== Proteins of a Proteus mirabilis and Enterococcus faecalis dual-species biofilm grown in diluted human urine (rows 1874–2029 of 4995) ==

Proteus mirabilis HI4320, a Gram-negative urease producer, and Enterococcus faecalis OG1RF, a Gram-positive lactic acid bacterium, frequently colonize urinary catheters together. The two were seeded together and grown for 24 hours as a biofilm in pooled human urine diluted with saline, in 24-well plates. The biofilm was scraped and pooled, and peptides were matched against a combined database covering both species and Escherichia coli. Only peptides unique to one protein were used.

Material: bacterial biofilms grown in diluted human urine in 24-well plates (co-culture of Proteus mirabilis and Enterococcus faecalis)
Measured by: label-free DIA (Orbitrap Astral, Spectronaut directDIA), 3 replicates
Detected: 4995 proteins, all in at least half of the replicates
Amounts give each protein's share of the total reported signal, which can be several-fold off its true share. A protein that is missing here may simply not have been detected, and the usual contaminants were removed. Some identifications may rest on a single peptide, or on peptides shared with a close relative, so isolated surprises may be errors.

{"Rank": 1874, "Gene or accession": "bioH", "Protein": "Pimeloyl-[acyl-carrier protein] methyl ester esterase", "Organism": "Proteus mirabilis", "Amount (ppm)": 76}
{"Rank": 1875, "Gene or accession": "WP_004252258.1", "Protein": "bifunctional acetate--CoA ligase family protein/GNAT family N-acetyltransferase", "Organism": "", "Amount (ppm)": 75}
{"Rank": 1876, "Gene or accession": "WP_002385041.1", "Protein": "hypothetical protein", "Organism": "", "Amount (ppm)": 75}
{"Rank": 1877, "Gene or accession": "WP_000167336.1", "Protein": "integration host factor subunit beta", "Organism": "", "Amount (ppm)": 75}
{"Rank": 1878, "Gene or accession": "WP_001298330.1", "Protein": "polyribonucleotide nucleotidyltransferase", "Organism": "", "Amount (ppm)": 75}
{"Rank": 1879, "Gene or accession": "WP_002355975.1", "Protein": "ParB/RepB/Spo0J family partition protein", "Organism": "", "Amount (ppm)": 75}
{"Rank": 1880, "Gene or accession": "WP_012367728.1", "Protein": "", "Organism": "", "Amount (ppm)": 75}
{"Rank": 1881, "Gene or accession": "WP_004243964.1", "Protein": "LutB/LldF family L-lactate oxidation iron-sulfur protein", "Organism": "", "Amount (ppm)": 75}
{"Rank": 1882, "Gene or accession": "WP_012368439.1", "Protein": "", "Organism": "", "Amount (ppm)": 75}
{"Rank": 1883, "Gene or accession": "WP_004246899.1", "Protein": "preprotein translocase subunit SecE", "Organism": "", "Amount (ppm)": 75}
{"Rank": 1884, "Gene or accession": "WP_004246107.1", "Protein": "NAD(P)H-flavin reductase", "Organism": "", "Amount (ppm)": 75}
{"Rank": 1885, "Gene or accession": "WP_012368303.1", "Protein": "", "Organism": "", "Amount (ppm)": 75}
{"Rank": 1886, "Gene or accession": "WP_012368305.1", "Protein": "", "Organism": "", "Amount (ppm)": 75}
{"Rank": 1887, "Gene or accession": "WP_002354951.1", "Protein": "VOC family protein", "Organism": "", "Amount (ppm)": 75}
{"Rank": 1888, "Gene or accession": "PMI2039", "Protein": "UPF0231 protein PMI2039", "Organism": "Proteus mirabilis", "Amount (ppm)": 75}
{"Rank": 1889, "Gene or accession": "WP_002356525.1", "Protein": "GntR family transcriptional regulator", "Organism": "", "Amount (ppm)": 75}
{"Rank": 1890, "Gene or accession": "WP_004244434.1", "Protein": "Tol-Pal system protein TolQ", "Organism": "", "Amount (ppm)": 75}
{"Rank": 1891, "Gene or accession": "WP_012368107.1", "Protein": "alanine racemase", "Organism": "", "Amount (ppm)": 75}
{"Rank": 1892, "Gene or accession": "WP_086935863.1", "Protein": "thiamine ABC transporter substrate binding subunit", "Organism": "", "Amount (ppm)": 75}
{"Rank": 1893, "Gene or accession": "WP_004242994.1", "Protein": "dethiobiotin synthase", "Organism": "", "Amount (ppm)": 75}
{"Rank": 1894, "Gene or accession": "WP_002356697.1", "Protein": "ComE operon protein 2", "Organism": "", "Amount (ppm)": 74}
{"Rank": 1895, "Gene or accession": "WP_004243692.1", "Protein": "NADH-quinone oxidoreductase subunit NuoF", "Organism": "", "Amount (ppm)": 74}
{"Rank": 1896, "Gene or accession": "WP_004245040.1", "Protein": "multicopper oxidase CueO", "Organism": "", "Amount (ppm)": 74}
{"Rank": 1897, "Gene or accession": "WP_004244525.1", "Protein": "imidazole glycerol phosphate synthase subunit HisH", "Organism": "", "Amount (ppm)": 74}
{"Rank": 1898, "Gene or accession": "WP_004244674.1", "Protein": "ABC transporter ATP-binding protein", "Organism": "", "Amount (ppm)": 74}
{"Rank": 1899, "Gene or accession": "WP_004246812.1", "Protein": "23S rRNA pseudouridine(2604) synthase RluF", "Organism": "", "Amount (ppm)": 74}
{"Rank": 1900, "Gene or accession": "WP_004250983.1", "Protein": "glutamate:gamma-aminobutyrate antiporter", "Organism": "", "Amount (ppm)": 74}
{"Rank": 1901, "Gene or accession": "cca", "Protein": "CCA-adding enzyme", "Organism": "Enterococcus faecalis", "Amount (ppm)": 74}
{"Rank": 1902, "Gene or accession": "WP_004243867.1", "Protein": "two-component system response regulator GlrR", "Organism": "", "Amount (ppm)": 74}
{"Rank": 1903, "Gene or accession": "WP_002413632.1", "Protein": "", "Organism": "", "Amount (ppm)": 74}
{"Rank": 1904, "Gene or accession": "WP_002414040.1", "Protein": "", "Organism": "", "Amount (ppm)": 74}
{"Rank": 1905, "Gene or accession": "hisG", "Protein": "ATP phosphoribosyltransferase", "Organism": "Proteus mirabilis", "Amount (ppm)": 74}
{"Rank": 1906, "Gene or accession": "WP_012368722.1", "Protein": "hemolysin family protein", "Organism": "", "Amount (ppm)": 74}
{"Rank": 1907, "Gene or accession": "WP_004249509.1", "Protein": "PTS glucose transporter subunit IIBC", "Organism": "", "Amount (ppm)": 74}
{"Rank": 1908, "Gene or accession": "WP_012367896.1", "Protein": "", "Organism": "", "Amount (ppm)": 74}
{"Rank": 1909, "Gene or accession": "hisA", "Protein": "1-(5-phosphoribosyl)-5-[(5-phosphoribosylamino)methylideneamino] imidazole-4-carboxamide isomerase", "Organism": "Proteus mirabilis", "Amount (ppm)": 74}
{"Rank": 1910, "Gene or accession": "WP_012368687.1", "Protein": "", "Organism": "", "Amount (ppm)": 74}
{"Rank": 1911, "Gene or accession": "WP_001273940.1", "Protein": "galactarate dehydratase", "Organism": "", "Amount (ppm)": 74}
{"Rank": 1912, "Gene or accession": "WP_004247801.1", "Protein": "16S rRNA pseudouridine(516) synthase RsuA", "Organism": "", "Amount (ppm)": 74}
{"Rank": 1913, "Gene or accession": "proS", "Protein": "Proline--tRNA ligase", "Organism": "Proteus mirabilis", "Amount (ppm)": 74}
{"Rank": 1914, "Gene or accession": "WP_004244806.1", "Protein": "class II glutamine amidotransferase", "Organism": "", "Amount (ppm)": 74}
{"Rank": 1915, "Gene or accession": "clsA", "Protein": "Cardiolipin synthase A", "Organism": "Proteus mirabilis", "Amount (ppm)": 73}
{"Rank": 1916, "Gene or accession": "WP_002413754.1", "Protein": "", "Organism": "", "Amount (ppm)": 73}
{"Rank": 1917, "Gene or accession": "WP_012368681.1", "Protein": "", "Organism": "", "Amount (ppm)": 73}
{"Rank": 1918, "Gene or accession": "lexA", "Protein": "LexA repressor", "Organism": "Proteus mirabilis", "Amount (ppm)": 73}
{"Rank": 1919, "Gene or accession": "rimO", "Protein": "Ribosomal protein uS12 methylthiotransferase RimO", "Organism": "Proteus mirabilis", "Amount (ppm)": 73}
{"Rank": 1920, "Gene or accession": "WP_002384134.1", "Protein": "YcjF family protein", "Organism": "", "Amount (ppm)": 73}
{"Rank": 1921, "Gene or accession": "rlmH", "Protein": "Ribosomal RNA large subunit methyltransferase H", "Organism": "Enterococcus faecalis", "Amount (ppm)": 73}
{"Rank": 1922, "Gene or accession": "WP_012367970.1", "Protein": "bifunctional indole-3-glycerol-phosphate synthase TrpC/phosphoribosylanthranilate isomerase TrpF", "Organism": "", "Amount (ppm)": 73}
{"Rank": 1923, "Gene or accession": "WP_004247785.1", "Protein": "DUF1971 domain-containing protein", "Organism": "", "Amount (ppm)": 73}
{"Rank": 1924, "Gene or accession": "WP_012367708.1", "Protein": "", "Organism": "", "Amount (ppm)": 73}
{"Rank": 1925, "Gene or accession": "WP_004242544.1", "Protein": "type I methionyl aminopeptidase", "Organism": "", "Amount (ppm)": 72}
{"Rank": 1926, "Gene or accession": "WP_004245695.1", "Protein": "4Fe-4S dicluster domain-containing protein", "Organism": "", "Amount (ppm)": 72}
{"Rank": 1927, "Gene or accession": "WP_012368616.1", "Protein": "", "Organism": "", "Amount (ppm)": 72}
{"Rank": 1928, "Gene or accession": "hflD", "Protein": "High frequency lysogenization protein HflD homolog", "Organism": "Proteus mirabilis", "Amount (ppm)": 72}
{"Rank": 1929, "Gene or accession": "miaA", "Protein": "tRNA dimethylallyltransferase", "Organism": "Proteus mirabilis", "Amount (ppm)": 72}
{"Rank": 1930, "Gene or accession": "WP_012368499.1", "Protein": "", "Organism": "", "Amount (ppm)": 72}
{"Rank": 1931, "Gene or accession": "WP_002355207.1", "Protein": "PTS sugar transporter subunit IIC", "Organism": "", "Amount (ppm)": 72}
{"Rank": 1932, "Gene or accession": "WP_012367506.1", "Protein": "", "Organism": "", "Amount (ppm)": 72}
{"Rank": 1933, "Gene or accession": "WP_004249424.1", "Protein": "citrate:proton symporter", "Organism": "", "Amount (ppm)": 72}
{"Rank": 1934, "Gene or accession": "WP_002358653.1", "Protein": "hypothetical protein", "Organism": "", "Amount (ppm)": 72}
{"Rank": 1935, "Gene or accession": "WP_002355844.1", "Protein": "beta-phosphoglucomutase", "Organism": "", "Amount (ppm)": 72}
{"Rank": 1936, "Gene or accession": "WP_004248376.1", "Protein": "class Ia ribonucleoside-diphosphate reductase subunit beta", "Organism": "", "Amount (ppm)": 72}
{"Rank": 1937, "Gene or accession": "WP_012367984.1", "Protein": "", "Organism": "", "Amount (ppm)": 72}
{"Rank": 1938, "Gene or accession": "WP_002383273.1", "Protein": "rod shape-determining protein MreC", "Organism": "", "Amount (ppm)": 72}
{"Rank": 1939, "Gene or accession": "WP_002360030.1", "Protein": "replication-associated recombination protein A", "Organism": "", "Amount (ppm)": 72}
{"Rank": 1940, "Gene or accession": "WP_004247128.1", "Protein": "hypothetical protein", "Organism": "", "Amount (ppm)": 72}
{"Rank": 1941, "Gene or accession": "WP_002395680.1", "Protein": "", "Organism": "", "Amount (ppm)": 72}
{"Rank": 1942, "Gene or accession": "WP_000698972.1", "Protein": "exonuclease subunit SbcC", "Organism": "", "Amount (ppm)": 71}
{"Rank": 1943, "Gene or accession": "WP_000193866.1", "Protein": "aminopeptidase N", "Organism": "", "Amount (ppm)": 71}
{"Rank": 1944, "Gene or accession": "WP_012368748.1", "Protein": "hypothetical protein", "Organism": "", "Amount (ppm)": 71}
{"Rank": 1945, "Gene or accession": "ftsP", "Protein": "Cell division protein FtsP", "Organism": "Proteus mirabilis", "Amount (ppm)": 71}
{"Rank": 1946, "Gene or accession": "WP_004245614.1", "Protein": "HpcH/HpaI aldolase/citrate lyase family protein", "Organism": "", "Amount (ppm)": 71}
{"Rank": 1947, "Gene or accession": "WP_002356296.1", "Protein": "YqeG family HAD IIIA-type phosphatase", "Organism": "", "Amount (ppm)": 71}
{"Rank": 1948, "Gene or accession": "WP_004246743.1", "Protein": "DUF4291 domain-containing protein", "Organism": "", "Amount (ppm)": 71}
{"Rank": 1949, "Gene or accession": "WP_012367911.1", "Protein": "HlyD family efflux transporter periplasmic adaptor subunit", "Organism": "", "Amount (ppm)": 71}
{"Rank": 1950, "Gene or accession": "WP_004246862.1", "Protein": "serine/threonine protein kinase", "Organism": "", "Amount (ppm)": 71}
{"Rank": 1951, "Gene or accession": "WP_004249101.1", "Protein": "dipeptide ABC transporter ATP-binding subunit DppF", "Organism": "", "Amount (ppm)": 71}
{"Rank": 1952, "Gene or accession": "WP_004246316.1", "Protein": "sugar/pyridoxal phosphate phosphatase YigL", "Organism": "", "Amount (ppm)": 71}
{"Rank": 1953, "Gene or accession": "WP_002359877.1", "Protein": "carbohydrate ABC transporter permease", "Organism": "", "Amount (ppm)": 71}
{"Rank": 1954, "Gene or accession": "nuoA", "Protein": "NADH-quinone oxidoreductase subunit A", "Organism": "Proteus mirabilis", "Amount (ppm)": 71}
{"Rank": 1955, "Gene or accession": "WP_012368121.1", "Protein": "", "Organism": "", "Amount (ppm)": 71}
{"Rank": 1956, "Gene or accession": "WP_002355315.1", "Protein": "peptide MFS transporter", "Organism": "", "Amount (ppm)": 70}
{"Rank": 1957, "Gene or accession": "WP_002354924.1", "Protein": "ribosome small subunit-dependent GTPase A", "Organism": "", "Amount (ppm)": 70}
{"Rank": 1958, "Gene or accession": "WP_002357922.1", "Protein": "acetolactate decarboxylase", "Organism": "", "Amount (ppm)": 70}
{"Rank": 1959, "Gene or accession": "WP_004242571.1", "Protein": "GAF domain-containing protein", "Organism": "", "Amount (ppm)": 70}
{"Rank": 1960, "Gene or accession": "WP_004246317.1", "Protein": "lysophospholipase L2", "Organism": "", "Amount (ppm)": 70}
{"Rank": 1961, "Gene or accession": "epmA", "Protein": "Elongation factor P--(R)-beta-lysine ligase", "Organism": "Proteus mirabilis", "Amount (ppm)": 70}
{"Rank": 1962, "Gene or accession": "WP_001157751.1", "Protein": "two-component system response regulator OmpR", "Organism": "", "Amount (ppm)": 70}
{"Rank": 1963, "Gene or accession": "WP_002413626.1", "Protein": "", "Organism": "", "Amount (ppm)": 70}
{"Rank": 1964, "Gene or accession": "WP_004246135.1", "Protein": "GNAT family N-acetyltransferase", "Organism": "", "Amount (ppm)": 70}
{"Rank": 1965, "Gene or accession": "WP_004248275.1", "Protein": "ArsC family reductase", "Organism": "", "Amount (ppm)": 70}
{"Rank": 1966, "Gene or accession": "WP_012368844.1", "Protein": "", "Organism": "", "Amount (ppm)": 70}
{"Rank": 1967, "Gene or accession": "WP_002383065.1", "Protein": "PTS mannose/fructose/sorbose transporter subunit IIAB", "Organism": "", "Amount (ppm)": 70}
{"Rank": 1968, "Gene or accession": "plsY", "Protein": "Glycerol-3-phosphate acyltransferase", "Organism": "Proteus mirabilis", "Amount (ppm)": 70}
{"Rank": 1969, "Gene or accession": "WP_002357676.1", "Protein": "V-type ATP synthase subunit F", "Organism": "", "Amount (ppm)": 70}
{"Rank": 1970, "Gene or accession": "WP_004246370.1", "Protein": "DUF413 domain-containing protein", "Organism": "", "Amount (ppm)": 70}
{"Rank": 1971, "Gene or accession": "WP_001096684.1", "Protein": "50S ribosomal protein L1", "Organism": "", "Amount (ppm)": 70}
{"Rank": 1972, "Gene or accession": "WP_002381239.1", "Protein": "pseudouridine synthase", "Organism": "", "Amount (ppm)": 70}
{"Rank": 1973, "Gene or accession": "WP_000373044.1", "Protein": "NADP-specific glutamate dehydrogenase", "Organism": "", "Amount (ppm)": 70}
{"Rank": 1974, "Gene or accession": "WP_002355926.1", "Protein": "helix-turn-helix transcriptional regulator", "Organism": "", "Amount (ppm)": 70}
{"Rank": 1975, "Gene or accession": "WP_012367666.1", "Protein": "", "Organism": "", "Amount (ppm)": 70}
{"Rank": 1976, "Gene or accession": "ureG", "Protein": "Urease accessory protein UreG", "Organism": "Proteus mirabilis", "Amount (ppm)": 70}
{"Rank": 1977, "Gene or accession": "WP_000036723.1", "Protein": "phosphopyruvate hydratase", "Organism": "", "Amount (ppm)": 70}
{"Rank": 1978, "Gene or accession": "WP_002355627.1", "Protein": "YvcK family protein", "Organism": "", "Amount (ppm)": 69}
{"Rank": 1979, "Gene or accession": "WP_012367743.1", "Protein": "", "Organism": "", "Amount (ppm)": 69}
{"Rank": 1980, "Gene or accession": "WP_002356493.1", "Protein": "tRNA (uridine(34)/cytosine(34)/5-carboxymethylaminomethyluridine(34)-2'-O)-methyltransferase TrmL", "Organism": "", "Amount (ppm)": 69}
{"Rank": 1981, "Gene or accession": "WP_002356449.1", "Protein": "NUDIX hydrolase", "Organism": "", "Amount (ppm)": 69}
{"Rank": 1982, "Gene or accession": "WP_002364174.1", "Protein": "DNA-3-methyladenine glycosylase", "Organism": "", "Amount (ppm)": 69}
{"Rank": 1983, "Gene or accession": "WP_002354925.1", "Protein": "ribulose-phosphate 3-epimerase", "Organism": "", "Amount (ppm)": 69}
{"Rank": 1984, "Gene or accession": "WP_012368164.1", "Protein": "flagellar biogenesis regulator UmoC", "Organism": "", "Amount (ppm)": 69}
{"Rank": 1985, "Gene or accession": "WP_001176745.1", "Protein": "F0F1 ATP synthase subunit alpha", "Organism": "", "Amount (ppm)": 69}
{"Rank": 1986, "Gene or accession": "WP_004247681.1", "Protein": "bifunctional 23S rRNA (guanine(2069)-N(7))-methyltransferase RlmK/23S rRNA (guanine(2445)-N(2))-methyltransferase RlmL", "Organism": "", "Amount (ppm)": 69}
{"Rank": 1987, "Gene or accession": "WP_012368870.1", "Protein": "EexN family lipoprotein", "Organism": "", "Amount (ppm)": 69}
{"Rank": 1988, "Gene or accession": "WP_002387246.1", "Protein": "nucleoid-associated protein", "Organism": "", "Amount (ppm)": 69}
{"Rank": 1989, "Gene or accession": "WP_012368534.1", "Protein": "", "Organism": "", "Amount (ppm)": 68}
{"Rank": 1990, "Gene or accession": "WP_002357738.1", "Protein": "DEAD/DEAH box helicase", "Organism": "", "Amount (ppm)": 68}
{"Rank": 1991, "Gene or accession": "nsrR", "Protein": "HTH-type transcriptional repressor NsrR", "Organism": "Proteus mirabilis", "Amount (ppm)": 68}
{"Rank": 1992, "Gene or accession": "WP_004243142.1", "Protein": "DNA-binding transcriptional activator PunR", "Organism": "", "Amount (ppm)": 68}
{"Rank": 1993, "Gene or accession": "WP_004248418.1", "Protein": "NupC/NupG family nucleoside CNT transporter", "Organism": "", "Amount (ppm)": 68}
{"Rank": 1994, "Gene or accession": "WP_004244436.1", "Protein": "cell envelope integrity protein TolA", "Organism": "", "Amount (ppm)": 68}
{"Rank": 1995, "Gene or accession": "WP_004246120.1", "Protein": "SCP2 domain-containing protein", "Organism": "", "Amount (ppm)": 68}
{"Rank": 1996, "Gene or accession": "WP_012368029.1", "Protein": "TonB-dependent receptor", "Organism": "", "Amount (ppm)": 68}
{"Rank": 1997, "Gene or accession": "WP_012368584.1", "Protein": "hypothetical protein", "Organism": "", "Amount (ppm)": 68}
{"Rank": 1998, "Gene or accession": "WP_012368037.1", "Protein": "magnesium transporter", "Organism": "", "Amount (ppm)": 68}
{"Rank": 1999, "Gene or accession": "WP_002413781.1", "Protein": "", "Organism": "", "Amount (ppm)": 68}
{"Rank": 2000, "Gene or accession": "WP_170827679.1", "Protein": "ABC transporter substrate-binding protein", "Organism": "", "Amount (ppm)": 68}
{"Rank": 2001, "Gene or accession": "WP_004244260.1", "Protein": "SDR family oxidoreductase", "Organism": "", "Amount (ppm)": 68}
{"Rank": 2002, "Gene or accession": "WP_002413918.1", "Protein": "", "Organism": "", "Amount (ppm)": 68}
{"Rank": 2003, "Gene or accession": "WP_012368684.1", "Protein": "", "Organism": "", "Amount (ppm)": 68}
{"Rank": 2004, "Gene or accession": "WP_002357936.1", "Protein": "Holliday junction resolvase RuvX", "Organism": "", "Amount (ppm)": 68}
{"Rank": 2005, "Gene or accession": "WP_004245519.1", "Protein": "nucleotidyl transferase AbiEii/AbiGii toxin family protein", "Organism": "", "Amount (ppm)": 68}
{"Rank": 2006, "Gene or accession": "WP_012368101.1", "Protein": "NADH-quinone oxidoreductase subunit L", "Organism": "", "Amount (ppm)": 68}
{"Rank": 2007, "Gene or accession": "WP_002392405.1", "Protein": "ABC-F family ATP-binding cassette domain-containing protein", "Organism": "", "Amount (ppm)": 67}
{"Rank": 2008, "Gene or accession": "WP_004243267.1", "Protein": "peptide-methionine (R)-S-oxide reductase MsrB", "Organism": "", "Amount (ppm)": 67}
{"Rank": 2009, "Gene or accession": "WP_002355344.1", "Protein": "DUF1189 domain-containing protein", "Organism": "", "Amount (ppm)": 67}
{"Rank": 2010, "Gene or accession": "WP_001291991.1", "Protein": "xanthine phosphoribosyltransferase", "Organism": "", "Amount (ppm)": 67}
{"Rank": 2011, "Gene or accession": "WP_012367698.1", "Protein": "arginine ABC transporter ATP-binding protein ArtP", "Organism": "", "Amount (ppm)": 67}
{"Rank": 2012, "Gene or accession": "WP_004248992.1", "Protein": "hydrogenase formation protein HypD", "Organism": "", "Amount (ppm)": 67}
{"Rank": 2013, "Gene or accession": "WP_002355770.1", "Protein": "ABC transporter permease subunit", "Organism": "", "Amount (ppm)": 67}
{"Rank": 2014, "Gene or accession": "WP_004246366.1", "Protein": "acetolactate synthase 2 small subunit", "Organism": "", "Amount (ppm)": 67}
{"Rank": 2015, "Gene or accession": "WP_004243765.1", "Protein": "acetyl-CoA C-acyltransferase FadI", "Organism": "", "Amount (ppm)": 67}
{"Rank": 2016, "Gene or accession": "WP_002355117.1", "Protein": "folylpolyglutamate synthase/dihydrofolate synthase family protein", "Organism": "", "Amount (ppm)": 67}
{"Rank": 2017, "Gene or accession": "WP_002354921.1", "Protein": "16S rRNA (cytosine(967)-C(5))-methyltransferase RsmB", "Organism": "", "Amount (ppm)": 67}
{"Rank": 2018, "Gene or accession": "WP_000580417.1", "Protein": "envelope stress sensor histidine kinase CpxA", "Organism": "", "Amount (ppm)": 67}
{"Rank": 2019, "Gene or accession": "ecfA1", "Protein": "Energy-coupling factor transporter ATP-binding protein EcfA1", "Organism": "Enterococcus faecalis", "Amount (ppm)": 67}
{"Rank": 2020, "Gene or accession": "WP_001094473.1", "Protein": "L-aspartate oxidase", "Organism": "", "Amount (ppm)": 67}
{"Rank": 2021, "Gene or accession": "mutM", "Protein": "Formamidopyrimidine-DNA glycosylase", "Organism": "Proteus mirabilis", "Amount (ppm)": 67}
{"Rank": 2022, "Gene or accession": "WP_004245552.1", "Protein": "DNA topoisomerase IV subunit A", "Organism": "", "Amount (ppm)": 67}
{"Rank": 2023, "Gene or accession": "WP_004246754.1", "Protein": "rhomboid family intramembrane serine protease GlpG", "Organism": "", "Amount (ppm)": 67}
{"Rank": 2024, "Gene or accession": "WP_000684325.1", "Protein": "30S ribosomal protein S6--L-glutamate ligase", "Organism": "", "Amount (ppm)": 67}
{"Rank": 2025, "Gene or accession": "WP_012367933.1", "Protein": "", "Organism": "", "Amount (ppm)": 66}
{"Rank": 2026, "Gene or accession": "WP_002364369.1", "Protein": "thiol reductant ABC exporter subunit CydD", "Organism": "", "Amount (ppm)": 66}
{"Rank": 2027, "Gene or accession": "nuoI", "Protein": "NADH-quinone oxidoreductase subunit I", "Organism": "Proteus mirabilis", "Amount (ppm)": 66}
{"Rank": 2028, "Gene or accession": "WP_004243041.1", "Protein": "HTH-type transcriptional regulator CysB", "Organism": "", "Amount (ppm)": 66}
{"Rank": 2029, "Gene or accession": "WP_002413603.1", "Protein": "50S ribosomal protein L25/general stress protein Ctc", "Organism": "", "Amount (ppm)": 66}